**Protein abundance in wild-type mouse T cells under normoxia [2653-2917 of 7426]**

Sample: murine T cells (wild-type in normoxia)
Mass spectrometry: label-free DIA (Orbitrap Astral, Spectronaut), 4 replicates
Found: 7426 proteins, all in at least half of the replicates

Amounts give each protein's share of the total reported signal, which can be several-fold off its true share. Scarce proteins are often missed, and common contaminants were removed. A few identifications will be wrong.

rank	gene name	protein id	protein name	share (ppm)
2653	Atp11b	Q6DFW5	Phospholipid-transporting ATPase IF	41
2654	Stag1	Q9D3E6	Cohesin subunit SA-1	41
2655	Acadvl	P50544	Very long-chain specific acyl-CoA dehydrogenase, mitochondrial	41
2656	Thoc6	Q5U4D9	THO complex subunit 6 homolog	41
2657	Osbpl3	Q9DBS9	Oxysterol-binding protein-related protein 3	41
2658	Wdr74	Q8VCG3	WD repeat-containing protein 74	41
2659	Pum2	Q80U58	Pumilio homolog 2	41
2660	Zwint	Q9CQU5	Outer kinetochore KNL1 complex subunit ZWINT	41
2661	Cers5	Q9D6K9	Ceramide synthase 5	41
2662	Ttc27	Q8CD92	Tetratricopeptide repeat protein 27	41
2663	Ppp1r10	Q80W00	Serine/threonine-protein phosphatase 1 regulatory subunit 10	41
2664	Ptcd3	Q14C51	Small ribosomal subunit protein mS39	41
2665	Rad51ap1	Q8C551	RAD51-associated protein 1	41
2666	Nipsnap1	O55125	Protein NipSnap homolog 1	41
2667	Ap3m1	Q9JKC8	AP-3 complex subunit mu-1	41
2668	Nedd4l	Q8CFI0	E3 ubiquitin-protein ligase NEDD4-like	41
2669	Lamtor3	O88653	Ragulator complex protein LAMTOR3	41
2670	H2-T23	P06339	H-2 class I histocompatibility antigen, D-37 alpha chain	41
2671	Tnfaip8l2	Q9D8Y7	Tumor necrosis factor alpha-induced protein 8-like protein 2	41
2672	Washc5	Q8C2E7	WASH complex subunit 5	41
2673	Wdr4	Q9EP82	tRNA (guanine-N(7)-)-methyltransferase non-catalytic subunit WDR4	41
2674	Cnot10	Q8BH15	CCR4-NOT transcription complex subunit 10	41
2675	Fxyd5	P97808	FXYD domain-containing ion transport regulator 5	41
2676	Cbx6	Q9DBY5	Chromobox protein homolog 6	41
2677	Dcaf11	Q91VU6	DDB1- and CUL4-associated factor 11	41
2678	Mrps9	Q9D7N3	Small ribosomal subunit protein uS9m	41
2679	Gtf3c5	Q8R2T8	General transcription factor 3C polypeptide 5	41
2680	Adprs	Q8CG72	ADP-ribosylhydrolase ARH3	41
2681	Ndufa8	Q9DCJ5	NADH dehydrogenase [ubiquinone] 1 alpha subcomplex subunit 8	41
2682	Mettl13	Q91YR5	eEF1A lysine and N-terminal methyltransferase	41
2683	Prkca	P20444	Protein kinase C alpha type	40
2684	Phf2	Q9WTU0	Lysine-specific demethylase PHF2	40
2685	Fdxr	Q61578	NADPH:adrenodoxin oxidoreductase, mitochondrial	40
2686	Auh	Q9JLZ3	Methylglutaconyl-CoA hydratase, mitochondrial	40
2687	Sbf1	Q6ZPE2	Myotubularin-related protein 5	40
2688	Nrf1	Q9WU00	Nuclear respiratory factor 1	40
2689	Ndufa9	Q9DC69	NADH dehydrogenase [ubiquinone] 1 alpha subcomplex subunit 9, mitochondrial	40
2690	Stx12	Q9ER00	Syntaxin-12	40
2691	Spag9	Q58A65	C-Jun-amino-terminal kinase-interacting protein 4	40
2692	Dhx30	Q99PU8	ATP-dependent RNA helicase DHX30	40
2693	Aup1	P70295	Lipid droplet-regulating VLDL assembly factor AUP1	40
2694	Snf8	Q9CZ28	Vacuolar-sorting protein SNF8	40
2695	Eipr1	Q8K0G5	EARP and GARP complex-interacting protein 1	40
2696	Mepce	Q8K3A9	7SK snRNA methylphosphate capping enzyme	40
2697	Gimap5	Q8BWF2	GTPase IMAP family member 5	40
2698	Alg8	Q6P8H8	Dolichyl pyrophosphate Glc1Man9GlcNAc2 alpha-1,3-glucosyltransferase	40
2699	Mrps17	Q9CQE3	Small ribosomal subunit protein uS17m	40
2700	Prc1	Q99K43	Protein regulator of cytokinesis 1	40
2701	Ube2a	Q9Z255	Ubiquitin-conjugating enzyme E2 A	40
2702	Mia2	Q91ZV0	Melanoma inhibitory activity protein 2	40
2703	Bpnt1	Q9Z0S1	3'(2'),5'-bisphosphate nucleotidase 1	40
2704	Necap2	Q9D1J1	Adaptin ear-binding coat-associated protein 2	40
2705	Pbk	Q9JJ78	Lymphokine-activated killer T-cell-originated protein kinase	40
2706	Cyth1	Q9QX11	Cytohesin-1	40
2707	Ranbp9	P69566	Ran-binding protein 9	40
2708	Ppie	Q9QZH3	Peptidyl-prolyl cis-trans isomerase E	40
2709	Uck2	Q99PM9	Uridine-cytidine kinase 2	40
2710	Eif4a2	P10630	Eukaryotic initiation factor 4A-II	40
2711	Strbp	Q91WM1	Spermatid perinuclear RNA-binding protein	40
2712	Sil1	Q9EPK6	Nucleotide exchange factor SIL1	40
2713	Ssbp3	Q9D032	Single-stranded DNA-binding protein 3	40
2714	Smpd4	Q6ZPR5	Sphingomyelin phosphodiesterase 4	40
2715	Fkbp15	Q6P9Q6	FK506-binding protein 15	40
2716	Rbm27	Q5SFM8	RNA-binding protein 27	40
2717	Rilpl2	Q99LE1	RILP-like protein 2	40
2718	Hdhd2	Q3UGR5	Haloacid dehalogenase-like hydrolase domain-containing protein 2	40
2719	Stub1	Q9WUD1	E3 ubiquitin-protein ligase CHIP	40
2720	Agpat3	Q9D517	1-acyl-sn-glycerol-3-phosphate acyltransferase gamma	40
2721	Nop10	Q9CQS2	H/ACA ribonucleoprotein complex subunit 3	40
2722	Ddx10	Q80Y44	Probable ATP-dependent RNA helicase DDX10	40
2723	Il2rb	P16297	Interleukin-2 receptor subunit beta	39
2724	Ivd	Q9JHI5	Isovaleryl-CoA dehydrogenase, mitochondrial	39
2725	Kri1	Q8VDQ9	Protein KRI1 homolog	39
2726	Lig3	P97386	DNA ligase 3	39
2727	Them6	Q80ZW2	Protein THEM6	39
2728	Dnmt3a	O88508	DNA (cytosine-5)-methyltransferase 3A	39
2729	Tfip11	Q9ERA6	Tuftelin-interacting protein 11	39
2730	Dcp1a	Q91YD3	mRNA-decapping enzyme 1A	39
2731	Phf8	Q80TJ7	Histone lysine demethylase PHF8	39
2732	Heatr5b	Q8C547	HEAT repeat-containing protein 5B	39
2733	Strn3	Q9ERG2	Striatin-3	39
2734	Acsl1	P41216	Long-chain-fatty-acid--CoA ligase 1	39
2735	Irgm1	Q60766	Immunity-related GTPase family M protein 1	39
2736	Get4	Q9D1H7	Golgi to ER traffic protein 4 homolog	39
2737	Ago1	Q8CJG1	Protein argonaute-1	39
2738	Pdxp	P60487	Chronophin	39
2739	Trim33	Q99PP7	E3 ubiquitin-protein ligase TRIM33	39
2740	Anapc5	Q8BTZ4	Anaphase-promoting complex subunit 5	39
2741	Rbbp5	Q8BX09	Retinoblastoma-binding protein 5	39
2742	Pik3ap1	Q9EQ32	Phosphoinositide 3-kinase adapter protein 1	39
2743	Zbtb7a	O88939	Zinc finger and BTB domain-containing protein 7A	39
2744	Gpkow	Q56A08	G-patch domain and KOW motifs-containing protein	39
2745	Golph3	Q9CRA5	Golgi phosphoprotein 3	39
2746	Dhx8	A2A4P0	ATP-dependent RNA helicase DHX8	39
2747	Eif4e2	Q8BMB3	Eukaryotic translation initiation factor 4E type 2	39
2748	Sh2d2a	Q9QXK9	SH2 domain-containing protein 2A	39
2749	Map4k4	P97820	Mitogen-activated protein kinase kinase kinase kinase 4	39
2750	Zc3hc1	Q80YV2	Zinc finger C3HC-type protein 1	39
2751	Ubr1	O70481	E3 ubiquitin-protein ligase UBR1	39
2752	Lat	O54957	Linker for activation of T-cells family member 1	39
2753	Gbf1	Q6DFZ1	Golgi-specific brefeldin A-resistance guanine nucleotide exchange factor 1	39
2754	Iap	P03975	IgE-binding protein	39
2755	Rbm4	Q8C7Q4	RNA-binding protein 4	39
2756	Coasy	Q9DBL7	Bifunctional coenzyme A synthase	39
2757	Psmf1	Q8BHL8	Proteasome inhibitor PI31 subunit	39
2758	Parp9	Q8CAS9	Protein mono-ADP-ribosyltransferase PARP9	39
2759	Trappc4	Q9ES56	Trafficking protein particle complex subunit 4	39
2760	Pgk2	P09041	Phosphoglycerate kinase 2	39
2761	Itpr1	P11881	Inositol 1,4,5-trisphosphate-gated calcium channel ITPR1	39
2762	Gins4	Q99LZ3	DNA replication complex GINS protein SLD5	39
2763	Mrpl28	Q9D1B9	Large ribosomal subunit protein bL28m	39
2764	Q8K039	Q8K039	Uncharacterized protein KIAA1143 homolog	39
2765	Cdipt	Q8VDP6	CDP-diacylglycerol--inositol 3-phosphatidyltransferase	39
2766	Ciao2b	Q9D187	Cytosolic iron-sulfur assembly component 2B	39
2767	Ndufb5	Q9CQH3	NADH dehydrogenase [ubiquinone] 1 beta subcomplex subunit 5, mitochondrial	39
2768	Sgpl1	Q8R0X7	Sphingosine-1-phosphate lyase 1	39
2769	Atp6v1c1	Q9Z1G3	V-type proton ATPase subunit C 1	39
2770	Mrpl37	Q921S7	Large ribosomal subunit protein mL37	39
2771	Cmc2	Q8K199	COX assembly mitochondrial protein 2 homolog	39
2772	Mier1	Q5UAK0	Mesoderm induction early response protein 1	39
2773	Sec61g	P60060	Protein transport protein Sec61 subunit gamma	39
2774	Ctc1	Q5SUQ9	CST complex subunit CTC1	39
2775	Sap30	O88574	Histone deacetylase complex subunit SAP30	38
2776	Gemin2	Q9CQQ4	Gem-associated protein 2	38
2777	Znf622	Q91VY9	Cytoplasmic 60S subunit biogenesis factor ZNF622	38
2778	Afg2a	Q3UMC0	ATPase family gene 2 protein homolog A	38
2779	Mphosph6	Q9D1Q1	M-phase phosphoprotein 6	38
2780	Cnpy3	Q9DAU1	Protein canopy homolog 3	38
2781	Map2k4	P47809	Dual specificity mitogen-activated protein kinase kinase 4	38
2782	Pus10	Q9D3U0	tRNA pseudouridine synthase Pus10	38
2783	Mrpl46	Q9EQI8	Large ribosomal subunit protein mL46	38
2784	Adar	Q99MU3	Double-stranded RNA-specific adenosine deaminase	38
2785	Chd8	Q09XV5	Chromodomain-helicase-DNA-binding protein 8	38
2786	Pigk	Q9CXY9	GPI-anchor transamidase	38
2787	Adpgk	Q8VDL4	ADP-dependent glucokinase	38
2788	Mrpl45	Q9D0Q7	Large ribosomal subunit protein mL45	38
2789	Ndufa5	Q9CPP6	NADH dehydrogenase [ubiquinone] 1 alpha subcomplex subunit 5	38
2790	Cdk7	Q03147	Cyclin-dependent kinase 7	38
2791	Apmap	Q9D7N9	Adipocyte plasma membrane-associated protein	38
2792	Dgkz	Q80UP3	Diacylglycerol kinase zeta	38
2793	Rraga	Q80X95	Ras-related GTP-binding protein A	38
2794	Comtd1	Q8BIG7	Catechol O-methyltransferase domain-containing protein 1	38
2795	Vps28	Q9D1C8	Vacuolar protein sorting-associated protein 28 homolog	38
2796	Armc8	Q9DBR3	Armadillo repeat-containing protein 8	38
2797	Xrn1	P97789	5'-3' exoribonuclease 1	38
2798	Map2k2	Q63932	Dual specificity mitogen-activated protein kinase kinase 2	38
2799	Dhrs4	Q99LB2	Dehydrogenase/reductase SDR family member 4	38
2800	E2f4	Q8R0K9	Transcription factor E2F4	38
2801	Usp3	Q91W36	Ubiquitin carboxyl-terminal hydrolase 3	38
2802	Nbn	Q9R207	Nibrin	38
2803	Mrps15	Q9DC71	Small ribosomal subunit protein uS15m	38
2804	Derl1	Q99J56	Derlin-1	38
2805	Tnfaip8	Q921Z5	Tumor necrosis factor alpha-induced protein 8	38
2806	Rcor1	Q8CFE3	REST corepressor 1	37
2807	Rrp1	P56183	Ribosomal RNA processing protein 1 homolog A	37
2808	Znf280c	Q6P3Y5	Zinc finger protein 280C	37
2809	Dis3l2	Q8CI75	DIS3-like exonuclease 2	37
2810	Strn4	P58404	Striatin-4	37
2811	Faim	Q9WUD8	Fas apoptotic inhibitory molecule 1	37
2812	Sbno1	Q689Z5	Protein strawberry notch homolog 1	37
2813	Arl6ip4	Q9JM93	ADP-ribosylation factor-like protein 6-interacting protein 4	37
2814	Crot	Q9DC50	Peroxisomal carnitine O-octanoyltransferase	37
2815	Mlh1	Q9JK91	DNA mismatch repair protein Mlh1	37
2816	Pih1d1	Q9CQJ2	PIH1 domain-containing protein 1	37
2817	Morc2a	Q69ZX6	ATPase MORC2A	37
2818	Bag1	Q60739	BAG family molecular chaperone regulator 1	37
2819	Scyl1	Q9EQC5	N-terminal kinase-like protein	37
2820	Shoc2	O88520	Leucine-rich repeat protein SHOC-2	37
2821	Synj2bp	Q9D6K5	Synaptojanin-2-binding protein	37
2822	Brk1	Q91VR8	Protein BRICK1	37
2823	Thada	A8C756	tRNA (32-2'-O)-methyltransferase regulator THADA	37
2824	Nek7	Q9ES74	Serine/threonine-protein kinase Nek7	37
2825	Glmn	Q8BZM1	Glomulin	37
2826	Cirbp	P60824	Cold-inducible RNA-binding protein	37
2827	Utp25	Q8BTT6	U3 small nucleolar RNA-associated protein 25 homolog	37
2828	Tom1	O88746	Target of Myb1 membrane trafficking protein	37
2829	Bag2	Q91YN9	BAG family molecular chaperone regulator 2	37
2830	Cdc123	Q8CII2	Translation initiation factor eIF2 assembly protein	37
2831	Serf2	P84102	Small EDRK-rich factor 2	37
2832	Rsrc1	Q9DBU6	Serine/Arginine-related protein 53	37
2833	Sec16a	E9QAT4	Protein transport protein Sec16A	37
2834	Rbm38	Q62176	RNA-binding protein 38	37
2835	Nipbl	Q6KCD5	Nipped-B-like protein	37
2836	Klc1	O88447	Kinesin light chain 1	37
2837	Gatm	Q9D964	Glycine amidinotransferase, mitochondrial	37
2838	Galnt1	O08912	Polypeptide N-acetylgalactosaminyltransferase 1	37
2839	Lsm5	P62322	U6 snRNA-associated Sm-like protein LSm5	37
2840	Cwf19l1	Q8CI33	CWF19-like protein 1	37
2841	Khdc4	Q3TCX3	KH homology domain-containing protein 4	37
2842	Ndufc2	Q9CQ54	NADH dehydrogenase [ubiquinone] 1 subunit C2	37
2843	Atad2	Q8CDM1	ATPase family AAA domain-containing protein 2	37
2844	Praf2	Q9JIG8	PRA1 family protein 2	37
2845	Polr2f	P61219	DNA-directed RNA polymerases I, II, and III subunit RPABC2	37
2846	Tomm22	Q9CPQ3	Mitochondrial import receptor subunit TOM22 homolog	37
2847	Nfatc1	O88942	Nuclear factor of activated T-cells, cytoplasmic 1	37
2848	Osgep	Q8BWU5	tRNA N6-adenosine threonylcarbamoyltransferase	37
2849	Vma22	Q8VE99	Vacuolar ATPase assembly protein VMA22	37
2850	Rabl6	Q5U3K5	Rab-like protein 6	37
2851	Sugp1	Q8CH02	SURP and G-patch domain-containing protein 1	36
2852	Dffa	O54786	DNA fragmentation factor subunit alpha	36
2853	Gcsh	Q91WK5	Glycine cleavage system H protein, mitochondrial	36
2854	Bod1l	E9Q6J5	Biorientation of chromosomes in cell division protein 1-like 1	36
2855	Nenf	Q9CQ45	Neudesin	36
2856	Dpp9	Q8BVG4	Dipeptidyl peptidase 9	36
2857	Mob2	Q8VI63	MOB kinase activator 2	36
2858	Ssna1	Q9JJ94	Microtubule nucleation factor SSNA1	36
2859	Poldip2	Q91VA6	Polymerase delta-interacting protein 2	36
2860	Wdr55	Q9CX97	WD repeat-containing protein 55	36
2861	Nelfcd	Q922L6	Negative elongation factor D	36
2862	Endog	O08600	Endonuclease G, mitochondrial	36
2863	Ddrgk1	Q80WW9	DDRGK domain-containing protein 1	36
2864	Ada	P03958	Adenosine deaminase	36
2865	Ss18	Q62280	Protein SSXT	36
2866	Leo1	Q5XJE5	RNA polymerase-associated protein LEO1	36
2867	Dhrs7	Q9CXR1	Dehydrogenase/reductase SDR family member 7	36
2868	Rap2a	Q80ZJ1	Ras-related protein Rap-2a	36
2869	Apaf1	O88879	Apoptotic protease-activating factor 1	36
2870	Lmna	P48678	Prelamin-A/C	36
2871	Fnbp4	Q6ZQ03	Formin-binding protein 4	36
2872	Skic3	F8VPK0	Superkiller complex protein 3	36
2873	Ahcyl1	Q80SW1	S-adenosylhomocysteine hydrolase-like protein 1	36
2874	Mrps5	Q99N87	Small ribosomal subunit protein uS5m	36
2875	Morc3	F7BJB9	MORC family CW-type zinc finger protein 3	36
2876	Mapk10	Q61831	Mitogen-activated protein kinase 10	36
2877	Rhot1	Q8BG51	Mitochondrial Rho GTPase 1	36
2878	Wdr76	A6PWY4	WD repeat-containing protein 76	36
2879	Prkag1	O54950	5'-AMP-activated protein kinase subunit gamma-1	36
2880	Ccdc6	D3YZP9	Coiled-coil domain-containing protein 6	36
2881	Nsd2	Q8BVE8	Histone-lysine N-methyltransferase NSD2	36
2882	Isg20l2	Q3U1G5	Interferon-stimulated 20 kDa exonuclease-like 2	36
2883	Cmss1	Q9CZT6	Protein CMSS1	36
2884	Zc3hav1l	Q8BFR1	Zinc finger CCCH-type antiviral protein 1-like	36
2885	Akap13	E9Q394	A-kinase anchor protein 13	36
2886	Nom1	Q3UFM5	Nucleolar MIF4G domain-containing protein 1	36
2887	Gpalpp1	Q69ZC8	GPALPP motifs-containing protein 1	36
2888	Smarcd1	Q61466	SWI/SNF-related matrix-associated actin-dependent regulator of chromatin subfamily D member 1	36
2889	Arfgap1	Q9EPJ9	ADP-ribosylation factor GTPase-activating protein 1	36
2890	Stambpl1	Q76N33	AMSH-like protease	36
2891	Ggct	Q9D7X8	Gamma-glutamylcyclotransferase	36
2892	Grm1	P97772	Metabotropic glutamate receptor 1	36
2893	Itch	Q8C863	E3 ubiquitin-protein ligase Itchy	36
2894	Atp5mk	Q78IK2	ATP synthase F(0) complex subunit k, mitochondrial	36
2895	Psmg4	P0C7N9	Proteasome assembly chaperone 4	36
2896	Atp2b4	Q6Q477	Plasma membrane calcium-transporting ATPase 4	36
2897	Gmip	Q6PGG2	GEM-interacting protein	36
2898	Aurka	P97477	Aurora kinase A	36
2899	Tdp2	Q9JJX7	Tyrosyl-DNA phosphodiesterase 2	36
2900	Unc45a	Q99KD5	Protein unc-45 homolog A	36
2901	Mrps27	Q8BK72	Small ribosomal subunit protein mS27	36
2902	Mpst	Q99J99	3-mercaptopyruvate sulfurtransferase	36
2903	Npc1	O35604	NPC intracellular cholesterol transporter 1	36
2904	Srek1	Q8BZX4	Splicing regulatory glutamine/lysine-rich protein 1	36
2905	Tdp1	Q8BJ37	Tyrosyl-DNA phosphodiesterase 1	35
2906	Parp2	O88554	Poly [ADP-ribose] polymerase 2	35
2907	Pip4k2c	Q91XU3	Phosphatidylinositol 5-phosphate 4-kinase type-2 gamma	35
2908	Ndufaf2	Q59J78	NADH dehydrogenase [ubiquinone] 1 alpha subcomplex assembly factor 2	35
2909	Mrps30	Q9D0G0	Large ribosomal subunit protein mL65	35
2910	Pklr	P53657	Pyruvate kinase PKLR	35
2911	Iah1	Q9DB29	Isoamyl acetate-hydrolyzing esterase 1 homolog	35
2912	Pias4	Q9JM05	E3 SUMO-protein ligase PIAS4	35
2913	Dbr1	Q923B1	Lariat debranching enzyme	35
2914	Scly	Q9JLI6	Selenocysteine lyase	35
2915	Pom121	Q8K3Z9	Nuclear envelope pore membrane protein POM 121	35
2916	Amdhd2	Q8JZV7	N-acetylglucosamine-6-phosphate deacetylase	35
2917	Gfer	P56213	FAD-linked sulfhydryl oxidase ALR	35